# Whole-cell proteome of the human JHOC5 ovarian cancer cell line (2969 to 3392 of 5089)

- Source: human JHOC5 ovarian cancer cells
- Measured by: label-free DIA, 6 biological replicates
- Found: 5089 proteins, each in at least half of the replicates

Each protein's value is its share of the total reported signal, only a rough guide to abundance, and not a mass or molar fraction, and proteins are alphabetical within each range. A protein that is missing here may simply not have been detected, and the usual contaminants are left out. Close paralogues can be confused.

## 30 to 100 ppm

| symbol | protein name |
| --- | --- |
| AATF | Protein AATF |
| ABCF3 | ATP-binding cassette sub-family F member 3 |
| ABRACL | Costars family protein ABRACL |
| ABT1 | Activator of basal transcription 1 |
| ACADSB | Short/branched chain specific acyl-CoA dehydrogenase, mitochondrial |
| ACSS2 | Acetyl-coenzyme A synthetase, cytoplasmic |
| ACTR1A | Alpha-centractin |
| ADAM17 | Disintegrin and metalloproteinase domain-containing protein 17 |
| ADD3 | Gamma-adducin |
| ADI1 | Acireductone dioxygenase |
| AKT1S1 | Proline-rich AKT1 substrate 1 |
| ANAPC4 | Anaphase-promoting complex subunit 4 |
| AP3M1 | AP-3 complex subunit mu-1 |
| APOOL | MICOS complex subunit MIC27 |
| APP | Amyloid-beta precursor protein |
| ARAP1 | Arf-GAP with Rho-GAP domain, ANK repeat and PH domain-containing protein 1 |
| ARF5 | ADP-ribosylation factor 5 |
| ARFGAP3 | ADP-ribosylation factor GTPase-activating protein 3 |
| ARL2BP | ADP-ribosylation factor-like protein 2-binding protein |
| ARL5A | ADP-ribosylation factor-like protein 5A |
| ARL6IP4 | ADP-ribosylation factor-like protein 6-interacting protein 4 |
| ARPC1A | Actin-related protein 2/3 complex subunit 1A |
| ARVCF | Splicing regulator ARVCF |
| ATP6V1D | V-type proton ATPase subunit D |
| ATXN2 | Ataxin-2 |
| AUP1 | Lipid droplet-regulating VLDL assembly factor AUP1 |
| AXL | Tyrosine-protein kinase receptor UFO |
| B4GALT1 | Beta-1,4-galactosyltransferase 1 |
| BAZ1A | Bromodomain adjacent to zinc finger domain protein 1A |
| BCAR3 | Breast cancer anti-estrogen resistance protein 3 |
| BCL2L1 | Bcl-2-like protein 1 |
| BCS1L | Mitochondrial chaperone BCS1 |
| BRCC3 | Lys-63-specific deubiquitinase BRCC36 |
| BRIX1 | Ribosome biogenesis protein BRX1 homolog |
| BTAF1 | TATA-binding protein-associated factor 172 |
| BUD23 | 18S rRNA (guanine-N(7))-methyltransferase |
| C1orf52 | UPF0690 protein C1orf52 |
| CBL | E3 ubiquitin-protein ligase CBL |
| CBX8 | Chromobox protein homolog 8 |
| CC2D1B | Coiled-coil and C2 domain-containing protein 1B |
| CCDC102A | Coiled-coil domain-containing protein 102A |
| CD59 | CD59 glycoprotein |
| CD70 | CD70 antigen |
| CD74 | HLA class II histocompatibility antigen gamma chain |
| CDC40 | Pre-mRNA-processing factor 17 |
| CDIPT | CDP-diacylglycerol--inositol 3-phosphatidyltransferase |
| CDK5RAP3 | CDK5 regulatory subunit-associated protein 3 |
| CEP43 | Centrosomal protein 43 |
| CHAMP1 | Chromosome alignment-maintaining phosphoprotein 1 |
| CHCHD4 | Mitochondrial intermembrane space import and assembly protein 40 |
| CHM | Rab proteins geranylgeranyltransferase component A 1 |
| CHRAC1 | Chromatin accessibility complex protein 1 |
| CIAO2A | Cytosolic iron-sulfur assembly component 2A |
| CIP2A | Protein CIP2A |
| CISD1 | CDGSH iron-sulfur domain-containing protein 1 |
| CIT | Citron Rho-interacting kinase |
| CLASP2 | CLIP-associating protein 2 |
| CLIC5 | Chloride intracellular channel protein 5 |
| CLPTM1 | Putative lipid scramblase CLPTM1 |
| CNPY3 | Protein canopy homolog 3 |
| COA6 | Cytochrome c oxidase assembly factor 6 homolog |
| COBLL1 | Cordon-bleu protein-like 1 |
| COL6A3 | Collagen alpha-3(VI) chain |
| COMMD10 | COMM domain-containing protein 10 |
| COPG2 | Coatomer subunit gamma-2 |
| COX20 | Cytochrome c oxidase assembly protein COX20, mitochondrial |
| CPT1A | Carnitine O-palmitoyltransferase 1, liver isoform |
| CREB1 | Cyclic AMP-responsive element-binding protein 1 |
| CRNKL1 | Crooked neck-like protein 1 |
| CT45A8/CT45A9/CT45A2 | Cancer/testis antigen family 45 member A8 |
| CTBP2 | C-terminal-binding protein 2 |
| CTTNBP2NL | CTTNBP2 N-terminal-like protein |
| CUL4A | Cullin-4A |
| CWC15 | Spliceosome-associated protein CWC15 homolog |
| CXADR | Coxsackievirus and adenovirus receptor |
| DBR1 | Lariat debranching enzyme |
| DCAF7 | DDB1- and CUL4-associated factor 7 |
| DCK | Deoxycytidine kinase |
| DCTN5 | Dynactin subunit 5 |
| DCUN1D1 | DCN1-like protein 1 |
| DCUN1D5 | DCN1-like protein 5 |
| DDX24 | ATP-dependent RNA helicase DDX24 |
| DECR2 | Peroxisomal 2,4-dienoyl-CoA reductase [(3E)-enoyl-CoA-producing] |
| DENND2A | DENN domain-containing protein 2A |
| DHODH | Dihydroorotate dehydrogenase (quinone), mitochondrial |
| DHX37 | Probable ATP-dependent RNA helicase DHX37 |
| DHX38 | Pre-mRNA-splicing factor ATP-dependent RNA helicase PRP16 |
| DIP2B | Disco-interacting protein 2 homolog B |
| DLGAP4 | Disks large-associated protein 4 |
| DNAJC11 | DnaJ homolog subfamily C member 11 |
| DNAJC13 | DnaJ homolog subfamily C member 13 |
| DPF2 | Zinc finger protein ubi-d4 |
| DPP9 | Dipeptidyl peptidase 9 |
| DPY19L1 | Protein C-mannosyl-transferase DPY19L1 |
| DST | Dystonin |
| DYNLT1 | Dynein light chain Tctex-type 1 |
| ECT2 | Protein ECT2 |
| EGLN1 | Egl nine homolog 1 |
| ERGIC2 | Endoplasmic reticulum-Golgi intermediate compartment protein 2 |
| FAM114A1 | Protein NOXP20 |
| FANCD2 | Fanconi anemia group D2 protein |
| FAR1 | Fatty acyl-CoA reductase 1 |
| FASTKD2 | FAST kinase domain-containing protein 2, mitochondrial |
| FASTKD5 | FAST kinase domain-containing protein 5, mitochondrial |
| FCHO2 | F-BAR domain only protein 2 |
| FGD4 | FYVE, RhoGEF and PH domain-containing protein 4 |
| FLYWCH2 | FLYWCH family member 2 |
| FNTA | Protein farnesyltransferase/geranylgeranyltransferase type-1 subunit alpha |
| FTH1 | Ferritin heavy chain |
| FTL | Ferritin light chain |
| FTSJ1 | tRNA (cytidine(32)/guanosine(34)-2'-O)-methyltransferase |
| G3BP2 | Ras GTPase-activating protein-binding protein 2 |
| GAA | Lysosomal alpha-glucosidase |
| GADD45GIP1 | Large ribosomal subunit protein mL64 |
| GAK | Cyclin-G-associated kinase |
| GALK2 | N-acetylgalactosamine kinase |
| GATAD2B | Transcriptional repressor p66-beta |
| GBP1 | Guanylate-binding protein 1 |
| GLRX | Glutaredoxin-1 |
| GMDS | GDP-mannose 4,6 dehydratase |
| GMPR2 | GMP reductase 2 |
| GOLGA2 | Golgin subfamily A member 2 |
| GOLGA5 | Golgin subfamily A member 5 |
| GOLIM4 | Golgi integral membrane protein 4 |
| GOLM2 | Protein GOLM2 |
| GOLPH3 | Golgi phosphoprotein 3 |
| GRIPAP1 | GRIP1-associated protein 1 |
| GTSE1 | G2 and S phase-expressed protein 1 |
| GTSF1 | Gametocyte-specific factor 1 |
| HDAC2 | Histone deacetylase 2 |
| HIGD1A | HIG1 domain family member 1A, mitochondrial |
| HOOK3 | Protein Hook homolog 3 |
| IK | Protein Red |
| IMP4 | U3 small nucleolar ribonucleoprotein protein IMP4 |
| IMPDH1 | Inosine-5'-monophosphate dehydrogenase 1 |
| INO80 | Chromatin-remodeling ATPase INO80 |
| INTS1 | Integrator complex subunit 1 |
| ISCU | Iron-sulfur cluster assembly enzyme ISCU |
| ITGB5 | Integrin beta-5 |
| KATNA1 | Katanin p60 ATPase-containing subunit A1 |
| KIAA0930 | Uncharacterized protein KIAA0930 |
| KIF1C/KIF1B/KIF1A | Kinesin-like protein KIF1C |
| KPNA1 | Importin subunit alpha-5 |
| KRI1 | Protein KRI1 homolog |
| LAMTOR3 | Ragulator complex protein LAMTOR3 |
| LANCL2 | LanC-like protein 2 |
| LGALS8 | Galectin-8 |
| LLGL1 | Lethal(2) giant larvae protein homolog 1 |
| LMAN2L | VIP36-like protein |
| LONP2 | Lon protease homolog 2, peroxisomal |
| LPCAT1 | Lysophosphatidylcholine acyltransferase 1 |
| LPGAT1 | Acyl-CoA:lysophosphatidylglycerol acyltransferase 1 |
| LRRC20 | Leucine-rich repeat-containing protein 20 |
| LYRM4 | LYR motif-containing protein 4 |
| LYRM7 | Complex III assembly factor LYRM7 |
| MAK16 | Protein MAK16 homolog |
| MAN1B1 | Endoplasmic reticulum mannosyl-oligosaccharide 1,2-alpha-mannosidase |
| MAN2A1 | Alpha-mannosidase 2 |
| MAP1S | Microtubule-associated protein 1S |
| MAP2 | Microtubule-associated protein 2 |
| MAP2K2 | Dual specificity mitogen-activated protein kinase kinase 2 |
| MAPK13 | Mitogen-activated protein kinase 13 |
| MAPKAPK2/MAPKAPK3 | MAP kinase-activated protein kinase 2 |
| MCCC1 | Methylcrotonoyl-CoA carboxylase subunit alpha, mitochondrial |
| MEMO1 | Protein MEMO1 |
| MEPCE | 7SK snRNA methylphosphate capping enzyme |
| MFGE8 | Lactadherin |
| MIA2 | Melanoma inhibitory activity protein 2 |
| MICALL1 | MICAL-like protein 1 |
| MIER1 | Mesoderm induction early response protein 1 |
| MLLT1 | Protein ENL |
| MMAB | Corrinoid adenosyltransferase MMAB |
| MMTAG2 | Multiple myeloma tumor-associated protein 2 |
| MOCS2 | Molybdopterin synthase catalytic subunit |
| MORF4L1 | Mortality factor 4-like protein 1 |
| MPRIP | Myosin phosphatase Rho-interacting protein |
| MRPS18B | Small ribosomal subunit protein mS40 |
| MRPS5 | Small ribosomal subunit protein uS5m |
| MRPS9 | Small ribosomal subunit protein uS9m |
| MTERF3 | Transcription termination factor 3, mitochondrial |
| MTMR6 | Phosphatidylinositol-3,5-bisphosphate 3-phosphatase MTMR6 |
| MTX2 | Metaxin-2 |
| NACC1 | Nucleus accumbens-associated protein 1 |
| NELFB | Negative elongation factor B |
| NFKB1 | Nuclear factor NF-kappa-B p105 subunit |
| NHSL3 | NHS-like protein 3 |
| NKRF | NF-kappa-B-repressing factor |
| NOC3L | Nucleolar complex protein 3 homolog |
| NOL10 | Nucleolar protein 10 |
| NRCAM | Neuronal cell adhesion molecule |
| NUDT16 | U8 snoRNA-decapping enzyme |
| NUDT16L1 | Tudor-interacting repair regulator protein |
| NUDT19 | Acyl-coenzyme A diphosphatase NUDT19 |
| NUP35 | Nucleoporin NUP35 |
| OAS3 | 2'-5'-oligoadenylate synthase 3 |
| OGA | Protein O-GlcNAcase |
| OXSR1 | Serine/threonine-protein kinase OSR1 |
| P3H2 | Prolyl 3-hydroxylase 2 |
| PAK4 | Serine/threonine-protein kinase PAK 4 |
| PALS1 | Protein PALS1 |
| PAXX | Protein PAXX |
| PBRM1 | Protein polybromo-1 |
| PBXIP1 | Pre-B-cell leukemia transcription factor-interacting protein 1 |
| PCID2 | PCI domain-containing protein 2 |
| PCYOX1 | Prenylcysteine oxidase 1 |
| PDCL | Phosducin-like protein |
| PDHX | Pyruvate dehydrogenase protein X component, mitochondrial |
| PDLIM2 | PDZ and LIM domain protein 2 |
| PDLIM4 | PDZ and LIM domain protein 4 |
| PDS5A | Sister chromatid cohesion protein PDS5 homolog A |
| PI15 | Peptidase inhibitor 15 |
| PI4K2A | Phosphatidylinositol 4-kinase type 2-alpha |
| PIGK | GPI-anchor transamidase |
| PIGT | GPI-anchor transamidase component PIGT |
| PIH1D1 | PIH1 domain-containing protein 1 |
| PIK3C3 | Phosphatidylinositol 3-kinase catalytic subunit type 3 |
| PIP5K1A | Phosphatidylinositol 4-phosphate 5-kinase type-1 alpha |
| PITPNM1 | Membrane-associated phosphatidylinositol transfer protein 1 |
| PKP2 | Plakophilin-2 |
| PLA2G4A | Cytosolic phospholipase A2 |
| PLCG2 | 1-phosphatidylinositol 4,5-bisphosphate phosphodiesterase gamma-2 |
| PLD3 | 5'-3' exonuclease PLD3 |
| PLEKHF2 | Pleckstrin homology domain-containing family F member 2 |
| PNKP | Bifunctional polynucleotide phosphatase/kinase |
| POLA2 | DNA polymerase alpha subunit B |
| POLD3 | DNA polymerase delta subunit 3 |
| POLR3D | DNA-directed RNA polymerase III subunit RPC4 |
| POLRMT | DNA-directed RNA polymerase, mitochondrial |
| POMP | Proteasome maturation protein |
| POP5 | Ribonuclease P/MRP protein subunit POP5 |
| PPIE | Peptidyl-prolyl cis-trans isomerase E |
| PPM1F | Protein phosphatase 1F |
| PPOX | Protoporphyrinogen oxidase |
| PPP2R1B | Serine/threonine-protein phosphatase 2A 65 kDa regulatory subunit A beta isoform |
| PPP2R5A | Serine/threonine-protein phosphatase 2A 56 kDa regulatory subunit alpha isoform |
| PPP2R5E | Serine/threonine-protein phosphatase 2A 56 kDa regulatory subunit epsilon isoform |
| PPP4R3A | Serine/threonine-protein phosphatase 4 regulatory subunit 3A |
| PRIM2 | DNA primase large subunit |
| PRKAA2/PRKAA1 | 5'-AMP-activated protein kinase catalytic subunit alpha-2 |
| PRMT6 | Protein arginine N-methyltransferase 6 |
| PRPF38B | Pre-mRNA-splicing factor 38B |
| PSMG2 | Proteasome assembly chaperone 2 |
| PTPN2 | Tyrosine-protein phosphatase non-receptor type 2 |
| PTPRA | Receptor-type tyrosine-protein phosphatase alpha |
| PTPRK | Receptor-type tyrosine-protein phosphatase kappa |
| PXN | Paxillin |
| QPCTL | Glutaminyl-peptide cyclotransferase-like protein |
| QRSL1 | Glutamyl-tRNA(Gln) amidotransferase subunit A, mitochondrial |
| RAB23 | Ras-related protein Rab-23 |
| RAB34 | Ras-related protein Rab-34 |
| RABAC1 | Prenylated Rab acceptor protein 1 |
| RABGAP1L | Rab GTPase-activating protein 1-like |
| RAD21 | Double-strand-break repair protein rad21 homolog |
| RALB | Ras-related protein Ral-B |
| RASA1 | Ras GTPase-activating protein 1 |
| RASSF2 | Ras association domain-containing protein 2 |
| RBCK1 | RanBP-type and C3HC4-type zinc finger-containing protein 1 |
| RBFOX2 | RNA binding protein fox-1 homolog 2 |
| RBM12B | RNA-binding protein 12B |
| RDH13 | Retinol dehydrogenase 13 |
| RIDA | 2-iminobutanoate/2-iminopropanoate deaminase |
| RMND5A | E3 ubiquitin-protein transferase RMND5A |
| RNF214 | RING finger protein 214 |
| RNF31 | E3 ubiquitin-protein ligase RNF31 |
| RO60 | RNA-binding protein RO60 |
| ROCK1 | Rho-associated protein kinase 1 |
| RPIA | Ribose-5-phosphate isomerase |
| RPP30 | Ribonuclease P protein subunit p30 |
| RTF1 | RNA polymerase-associated protein RTF1 homolog |
| RWDD4 | RWD domain-containing protein 4 |
| SAAL1 | Protein SAAL1 |
| SACS | Sacsin |
| SBNO1 | Protein strawberry notch homolog 1 |
| SCO1 | Protein SCO1 homolog, mitochondrial |
| SCRN2 | Secernin-2 |
| SDHC | Succinate dehydrogenase cytochrome b560 subunit, mitochondrial |
| SEC24D | Protein transport protein Sec24D |
| SERPINB8 | Serpin B8 |
| SETD3 | Actin-histidine N-methyltransferase |
| SF3B5 | Splicing factor 3B subunit 5 |
| SGTB | Small glutamine-rich tetratricopeptide repeat-containing protein beta |
| SH3PXD2B | SH3 and PX domain-containing protein 2B |
| SHCBP1 | SHC SH2 domain-binding protein 1 |
| SIL1 | Nucleotide exchange factor SIL1 |
| SKIC2 | Superkiller complex protein 2 |
| SKIC8 | Superkiller complex protein 8 |
| SLC16A1 | Monocarboxylate transporter 1 |
| SLC25A33 | Solute carrier family 25 member 33 |
| SLC27A4 | Long-chain fatty acid transport protein 4 |
| SLC2A3 | Solute carrier family 2, facilitated glucose transporter member 3 |
| SLFN5 | Schlafen family member 5 |
| SMAP2 | Stromal membrane-associated protein 2 |
| SMARCD1 | SWI/SNF-related matrix-associated actin-dependent regulator of chromatin subfamily D member 1 |
| SMN1 | Survival motor neuron protein |
| SNAPIN | SNARE-associated protein Snapin |
| SNRNP27 | U4/U6.U5 small nuclear ribonucleoprotein 27 kDa protein |
| SOAT1 | Sterol O-acyltransferase 1 |
| SORD | Sorbitol dehydrogenase |
| SOWAHC | Ankyrin repeat domain-containing protein SOWAHC |
| SPAG9 | C-Jun-amino-terminal kinase-interacting protein 4 |
| SPATA20 | Spermatogenesis-associated protein 20 |
| SPON1 | Spondin-1 |
| SRC | Proto-oncogene tyrosine-protein kinase Src |
| SREK1 | Splicing regulatory glutamine/lysine-rich protein 1 |
| SRPK2 | SRSF protein kinase 2 |
| SRSF5 | Serine/arginine-rich splicing factor 5 |
| STUB1 | E3 ubiquitin-protein ligase CHIP |
| SUPT6H | Transcription elongation factor SPT6 |
| SVIP | Small VCP/p97-interacting protein |
| SYAP1 | Synapse-associated protein 1 |
| TACC3 | Transforming acidic coiled-coil-containing protein 3 |
| TAF6L | TAF6-like RNA polymerase II p300/CBP-associated factor-associated factor 65 kDa subunit 6L |
| TBC1D2 | TBC1 domain family member 2A |
| TBC1D22A | TBC1 domain family member 22A |
| TBC1D9B | TBC1 domain family member 9B |
| TBL2 | Transducin beta-like protein 2 |
| TFB2M | Dimethyladenosine transferase 2, mitochondrial |
| TGOLN2 | Trans-Golgi network integral membrane protein 2 |
| THOC1 | THO complex subunit 1 |
| THOC3 | THO complex subunit 3 |
| THYN1 | Thymocyte nuclear protein 1 |
| TIMM21 | Mitochondrial import inner membrane translocase subunit Tim21 |
| TMED3 | Transmembrane emp24 domain-containing protein 3 |
| TMEM214 | Transmembrane protein 214 |
| TMEM63A | Mechanosensitive cation channel TMEM63A |
| TMEM65 | Transmembrane protein 65 |
| TNC | Tenascin |
| TNFRSF10B | Tumor necrosis factor receptor superfamily member 10B |
| TOM1L1 | TOM1-like protein 1 |
| TOR1AIP2 | Torsin-1A-interacting protein 2 |
| TRADD | Tumor necrosis factor receptor type 1-associated DEATH domain protein |
| TRAF6 | TNF receptor-associated factor 6 |
| TRAPPC5 | Trafficking protein particle complex subunit 5 |
| TRIR | Telomerase RNA component interacting RNase |
| TRMT2A | tRNA (uracil-5-)-methyltransferase homolog A |
| TRMT61A | tRNA (adenine(58)-N(1))-methyltransferase catalytic subunit TRMT61A |
| TSR3 | 18S rRNA aminocarboxypropyltransferase |
| TST | Thiosulfate sulfurtransferase |
| TTC9C | Tetratricopeptide repeat protein 9C |
| TTI1 | TELO2-interacting protein 1 homolog |
| UAP1L1 | UDP-N-acetylhexosamine pyrophosphorylase-like protein 1 |
| UBAP2 | Ubiquitin-associated protein 2 |
| UBE2G1 | Ubiquitin-conjugating enzyme E2 G1 |
| UBE2L6 | Ubiquitin/ISG15-conjugating enzyme E2 L6 |
| UBE2Q1 | Ubiquitin-conjugating enzyme E2 Q1 |
| UBE2R2 | Ubiquitin-conjugating enzyme E2 R2 |
| UBQLN1 | Ubiquilin-1 |
| UQCC2 | Ubiquinol-cytochrome c reductase complex assembly factor 2 |
| USP24 | Ubiquitin carboxyl-terminal hydrolase 24 |
| USP8 | Ubiquitin carboxyl-terminal hydrolase 8 |
| UTP14A | U3 small nucleolar RNA-associated protein 14 homolog A |
| UTP3 | Something about silencing protein 10 |
| UTRN | Utrophin |
| VAC14 | Protein VAC14 homolog |
| VANGL1 | Vang-like protein 1 |
| VPS36 | Vacuolar protein-sorting-associated protein 36 |
| VPS39 | Vam6/Vps39-like protein |
| VPS45 | Vacuolar protein sorting-associated protein 45 |
| VWA8 | von Willebrand factor A domain-containing protein 8 |
| WAPL | Wings apart-like protein homolog |
| WASHC5 | WASH complex subunit 5 |
| WDR45B | WD repeat domain phosphoinositide-interacting protein 3 |
| WFS1 | Wolframin |
| XPOT | Exportin-T |
| YIF1B | Protein YIF1B |
| YIPF4 | Protein YIPF4 |
| ZCCHC3 | Zinc finger CCHC domain-containing protein 3 |
| ZFAND6 | AN1-type zinc finger protein 6 |
| ZNF706 | Zinc finger protein 706 |
| ZNHIT6 | Box C/D snoRNA protein 1 |

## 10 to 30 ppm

| symbol | name |
| --- | --- |
| APIP | Methylthioribulose-1-phosphate dehydratase |
| ARFIP1 | Arfaptin-1 |
| ARHGAP35 | Rho GTPase-activating protein 35 |
| C1orf122 | Uncharacterized protein C1orf122 |
| CLCN7 | H(+)/Cl(-) exchange transporter 7 |
| CMTM6 | CKLF-like MARVEL transmembrane domain-containing protein 6 |
| COPS7B | COP9 signalosome complex subunit 7b |
| CTDP1 | RNA polymerase II subunit A C-terminal domain phosphatase |
| CTSC | Dipeptidyl peptidase 1 |
| DDX10 | Probable ATP-dependent RNA helicase DDX10 |
| DDX52 | Probable ATP-dependent RNA helicase DDX52 |
| FARP1 | FERM, ARHGEF and pleckstrin domain-containing protein 1 |
| GIT1 | ARF GTPase-activating protein GIT1 |
| HDHD2 | Haloacid dehalogenase-like hydrolase domain-containing protein 2 |
| JAK1 | Tyrosine-protein kinase JAK1 |
| KYNU | Kynureninase |
| LLPH | Protein LLP homolog |
| LRRC1 | Leucine-rich repeat-containing protein 1 |
| MAP3K4 | Mitogen-activated protein kinase kinase kinase 4 |
| MSMO1 | Methylsterol monooxygenase 1 |
| NOA1 | Nitric oxide-associated protein 1 |
| NOL6 | Nucleolar protein 6 |
| NT5C3A | Cytosolic 5'-nucleotidase 3A |
| OSBPL8 | Oxysterol-binding protein-related protein 8 |
| PEX11B | Peroxisomal membrane protein 11B |
| PITPNA | Phosphatidylinositol transfer protein alpha isoform |
| POLR3F | DNA-directed RNA polymerase III subunit RPC6 |
| PRKCD | Protein kinase C delta type |
| PRRC1 | Protein PRRC1 |
| PTP4A2/PTP4A1 | Protein tyrosine phosphatase type IVA 2 |
| PUDP | Pseudouridine-5'-phosphatase |
| PYGM | Glycogen phosphorylase, muscle form |
| QRICH1 | Transcriptional regulator QRICH1 |
| RABL2A/RABL2B | Rab-like protein 2A |
| SENP3 | Sentrin-specific protease 3 |
| SERPINB5 | Serpin B5 |
| SIN3A | Paired amphipathic helix protein Sin3a |
| SLX9 | Ribosome biogenesis protein SLX9 homolog |
| SPOUT1 | 28S rRNA (uridine-N(3))-methyltransferase |
| SRFBP1 | Serum response factor-binding protein 1 |
| SSH3 | Protein phosphatase Slingshot homolog 3 |
| STX5 | Syntaxin-5 |
| SYMPK | Symplekin |
| TEX264 | Testis-expressed protein 264 |
| TGFBI | Transforming growth factor-beta-induced protein ig-h3 |
| TLCD4 | TLC domain-containing protein 4 |
| TOE1 | Target of EGR1 protein 1 |
| TRIM47 | E3 ubiquitin-protein ligase TRIM47 |
| TRMT5 | tRNA (guanine(37)-N(1))-methyltransferase |
| VKORC1 | Vitamin K epoxide reductase complex subunit 1 |
| WASHC1/WASH6P | WASH complex subunit 1 |
| WDR4 | tRNA (guanine-N(7)-)-methyltransferase non-catalytic subunit WDR4 |
| WDR55 | WD repeat-containing protein 55 |
| ZDHHC5 | Palmitoyltransferase ZDHHC5 |